**Serine palmitoyltransferase (spt), Bacteroides thetaiotaomicron**

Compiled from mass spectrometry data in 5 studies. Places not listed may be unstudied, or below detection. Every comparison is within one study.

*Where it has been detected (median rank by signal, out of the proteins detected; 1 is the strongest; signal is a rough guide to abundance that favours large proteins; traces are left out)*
- cultured cells (Bacteroides thetaiotaomicron with Agathobacter rectalis) — #310 of 2000 (1 study)
- cultured cells — #350 of 1900 (4 studies, 340 to 390)

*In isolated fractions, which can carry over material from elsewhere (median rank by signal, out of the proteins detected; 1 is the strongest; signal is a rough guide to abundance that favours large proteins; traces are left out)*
- cultured cells, membranes — #850 of 3200 (1 study)

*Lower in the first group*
- total membrane fraction of Bacteroides thetaiotaomicron VPI-5482 cultured anaerobically in rich medium; bamH deletion vs wild type: 1.6x (n=3)
- whole cells of Bacteroides thetaiotaomicron VPI-5482; rokA (glucokinase) deletion vs wild type: 2.1x (n=5)
- whole cells of Bacteroides thetaiotaomicron VPI-5482; rokA deletion in ppGpp0 background vs ppGpp0 alone: 2x (n=6)